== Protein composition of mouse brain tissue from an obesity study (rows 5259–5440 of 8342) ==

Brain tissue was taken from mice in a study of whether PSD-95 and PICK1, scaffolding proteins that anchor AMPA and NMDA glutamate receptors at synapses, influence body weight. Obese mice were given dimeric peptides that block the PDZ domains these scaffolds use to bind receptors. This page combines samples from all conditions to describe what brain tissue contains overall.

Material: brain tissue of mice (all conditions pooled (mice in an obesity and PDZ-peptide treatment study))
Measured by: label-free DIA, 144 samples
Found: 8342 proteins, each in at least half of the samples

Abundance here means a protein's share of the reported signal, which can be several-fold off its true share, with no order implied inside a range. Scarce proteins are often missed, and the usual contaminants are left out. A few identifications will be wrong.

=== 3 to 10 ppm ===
ATP-binding cassette sub-family A member 7 (Abca7); ATP-binding cassette sub-family C member 8 (Abcc8); Alpha/beta hydrolase domain-containing protein 17C (Abhd17c); Actin-binding LIM protein 3 (Ablim3); Acyl-coenzyme A thioesterase 5 (Acot5); Acyl-coenzyme A synthetase ACSM4, mitochondrial (Acsm4); Actin-like protein 6A (Actl6a); Activin receptor type-1B (Acvr1b); Adenylate cyclase type 1 (Adcy1); Protein argonaute-3 (Ago3); GDP-Man:Man(3)GlcNAc(2)-PP-Dol alpha-1,2-mannosyltransferase (Alg11); Ankyrin repeat and KH domain containing 1 (Ankhd1); Aquaporin-1 (Aqp1); Cotranscriptional regulator ARB2A (Arb2a); AT-rich interactive domain-containing protein 1B (Arid1b); Splicing regulator ARVCF (Arvcf); Astrotactin-2 (Astn2); Vasopressin-neurophysin 2-copeptin (Avp); BBSome complex member BBS1 (Bbs1); BBSome complex member BBS4 (Bbs4); B-cell CLL/lymphoma 7 protein family member B (Bcl7b); Dehydrogenase/reductase SDR family member 6 (Bdh2); Protein BEX2 (Bex2); Carbonic anhydrase 3 (Ca3); Carbonic anhydrase 7 (Ca7); CDK5 and ABL1 enzyme substrate 1 (Cables1); Macrophage-capping protein (Capg); CD2-associated protein (Cd2ap).
CD44 antigen (Cd44); Pre-mRNA-processing factor 17 (Cdc40); Cadherin 18 (Cdh18); Cyclin-dependent kinase 5 activator 1 (Cdk5r1); Cerebellar degeneration-related protein 2-like (Cdr2l); Protein CEBPZOS (Cebpzos); Cytosolic iron-sulfur assembly component 3 (Ciao3); Cx9C motif-containing protein 4 (Cmc4); CCHC-type zinc finger nucleic acid binding protein (Cnbp); Copine-8 (Cpne8); Neuferricin (Cyb5d2); Cytochrome b-245 chaperone 1 (Cybc1); DENN domain-containing protein 1A (Dennd1a); DENN domain-containing protein 5A (Dennd5a); ATP-dependent RNA helicase DHX29 (Dhx29); Delta and Notch-like epidermal growth factor-related receptor (Dner); Diphthine methyltransferase (Dph7); E3 ubiquitin-protein ligase DZIP3 (Dzip3); Eukaryotic translation initiation factor 4E-binding protein 2 (Eif4ebp2); Glutamyl aminopeptidase (Enpep); Ephrin type-B receptor 1 (Ephb1); Receptor tyrosine-protein kinase erbB-4 (Erbb4); DNA excision repair protein ERCC-6-like 2 (Ercc6l2); Exosome complex component RRP41 (Exosc4); Fatty acid 2-hydroxylase (Fa2h); F-box and leucine-rich repeat protein 18 (Fbxl18); F-box only protein 10 (Fbxo10); Tyrosine-protein kinase Fes/Fps (Fes).
FHF complex subunit HOOK-interacting protein 1B (Fhip1b); Tissue alpha-L-fucosidase (Fuca1); Galactose-3-O-sulfotransferase 3 (Gal3st3); Bifunctional UDP-N-acetylglucosamine 2-epimerase/N-acetylmannosamine kinase (Gne); Golgi SNAP receptor complex member 1 (Gosr1); G-protein coupled receptor-associated sorting protein 1 (Gprasp1); G protein regulated inducer of neurite outgrowth 2 (Gprin2); Glutamate receptor ionotropic, kainate 2 (Grik2); Methyltransferase HEMK2 (Hemk2); Protein HEXIM1 (Hexim1); High mobility group protein 20A (Hmg20a); Immunoglobulin heavy constant alpha (Igha); Ig gamma-3 chain C region (Ighg3); Immunoglobulin superfamily containing leucine-rich repeat protein 2 (Islr2); Integrin alpha-7 (Itga7); Inter-alpha-trypsin inhibitor heavy chain H2 (Itih2); Janus kinase and microtubule-interacting protein 3 (Jakmip3); Potassium voltage-gated channel subfamily B member 1 (Kcnb1); KRR1 small subunit processome component homolog (Krr1); Keratin, type II cytoskeletal 7 (Krt7); Probable D-lactate dehydrogenase, mitochondrial (Ldhd); Lipoyl synthase, mitochondrial (Lias); Lysosomal cobalamin transport escort protein LMBD1 (Lmbrd1); Lipoma-preferred partner homolog (Lpp); Latent-transforming growth factor beta-binding protein 4 (Ltbp4); Lysosomal-trafficking regulator (Lyst); Mitogen-activated protein kinase kinase kinase 13 (Map3k13); Mitogen-activated protein kinase kinase kinase 5 (Map3k5).
Mitogen-activated protein kinase kinase kinase kinase 2 (Map4k2); Myc-associated zinc finger protein (Maz); Mediator of RNA polymerase II transcription subunit 4 (Med4); Tyrosine-protein kinase Mer (Mertk); Mesoderm-specific transcript protein (Mest); E3 ubiquitin-protein ligase MIB1 (Mib1); Large ribosomal subunit protein uL23m (Mrpl23); Large ribosomal subunit protein uL30m (Mrpl30); Matrix-remodeling-associated protein 7 (Mxra7); Myosin light chain 1/3, skeletal muscle isoform (Myl1); Unconventional myosin-Ib (Myo1b); Myelin transcription factor 1-like protein (Myt1l); Mitotic-spindle organizing protein 2 (Mzt2); NEDD4 family-interacting protein 2 (Ndfip2); Neuronal pentraxin-2 (Nptx2); Cytosolic Fe-S cluster assembly factor NUBP1 (Nubp1); Acyl-coenzyme A diphosphatase NUDT19 (Nudt19); Nuclear pore complex protein Nup107 (Nup107); Alpha-1-acid glycoprotein 1 (Orm1); ORM1-like protein 3 (Ormdl3); Oxysterol-binding protein-related protein 2 (Osbpl2); Oxidoreductase NAD-binding domain-containing protein 1 (Oxnad1); RNA polymerase II-associated factor 1 homolog (Paf1); Partitioning defective 3 homolog (Pard3); Geranylgeranyl transferase type-1 subunit beta (Pggt1b); Phosphorylase b kinase gamma catalytic chain, liver/testis isoform (Phkg2); Phosphatidylinositol 3-kinase regulatory subunit beta (Pik3r2); Phosphatidylinositol 4-phosphate 5-kinase type-1 alpha (Pip5k1a).
Polymerase delta-interacting protein 3 (Poldip3); DNA-directed RNA polymerases I and III subunit RPAC1 (Polr1c); E3 ubiquitin-protein ligase PPP1R11 (Ppp1r11); Nuclear inhibitor of protein phosphatase 1 (Ppp1r8); Papillary Renal Cell carcinoma (Translocation-associated) (Prcc); 5'-AMP-activated protein kinase subunit gamma-1 (Prkag1); cGMP-dependent protein kinase 1 (Prkg1); cGMP-dependent protein kinase (Prkg2); Proline-rich protein 7 (Prr7); Protein prenyltransferase alpha subunit repeat containing 1 (Ptar1); Splicing factor C9orf78 homolog (Q3TQI7); Uncharacterized protein C11orf98 homolog (Q9D937); Double-strand-break repair protein rad21 homolog (Rad21); Pre-mRNA-splicing factor RBM22 (Rbm22); N-acylglucosamine 2-epimerase (Renbp); Replication factor C subunit 1 (Rfc1); Man(5)GlcNAc(2)-PP-dolichol translocation protein RFT1 (Rft1); E3 ubiquitin-protein ligase RNF13 (Rnf13); Ras-related GTP-binding protein A (Rraga); SR-related and CTD-associated factor 8 (Scaf8); Thioredoxin reductase-like selenoprotein T (Selenot); Sentrin-specific protease 8 (Senp8); Septin (Septin10); Solute carrier family 15 member 2 (Slc15a2); Sodium-coupled neutral amino acid symporter 2 (Slc38a2); Sodium-dependent serotonin transporter (Slc6a4); Sodium- and chloride-dependent taurine transporter (Slc6a6); SLIT and NTRK-like protein 2 (Slitrk2).
Gene model 561, (NCBI) (Smim26); Stannin (Snn); U4/U6.U5 small nuclear ribonucleoprotein 27 kDa protein (Snrnp27); Sorting nexin-7 (Snx7); Spermatogenesis associated 13 (Spata13); Protein phosphatase Slingshot homolog 2 (Ssh2); StAR-related lipid transfer protein 5 (Stard5); Serine/threonine-protein kinase 26 (Stk26); Serine/threonine-protein kinase 32A (Stk32a); Stonin-2 (Ston2); Symplekin (Sympk); F-box-like/WD repeat-containing protein TBL1X (Tbl1x); FAST kinase domain-containing protein 4 (Tbrg4); Dimethyladenosine transferase 1, mitochondrial (Tfb1m); Transcription factor E3 (Tfe3); TLC domain-containing protein 1 (Tlcd1); Tomoregulin-2 (Tmeff2); Transmembrane protein 106B (Tmem106b); Transmembrane protein 132E (Tmem132e); Transmembrane protein 151A (Tmem151a); Transmembrane protein 177 (Tmem177); Transmembrane protein 181A (Tmem181a); Transmembrane protein 186 (Tmem186); Transmembrane protein 201 (Tmem201); Transmembrane protein 74B (Tmem74b); Transmembrane protein 87A (Tmem87a); Tropomodulin-3 (Tmod3); Thymosin beta-4 (Tmsb4x).
TOM1-like protein 1 (Tom1l1); Thioredoxin-like protein 4A (Txnl4a); E3 ubiquitin-protein ligase UBR1 (Ubr1); Vacuolar ATPase assembly protein VMA22 (Vma22); Vacuolar protein sorting 13D (Vps13d); VPS9 domain-containing protein 1 (Vps9d1); WD repeat domain 17 (Wdr17); Protein Wiz (Wiz); Serine/threonine-protein kinase WNK3 (Wnk3); Protein YIPF6 (Yipf6); 3'-5' RNA helicase YTHDC2 (Ythdc2); Palmitoyltransferase ZDHHC14 (Zdhhc14); Zinc finger protein 668 (Znf668); Zinc finger SWIM domain-containing protein 8 (Zswim8).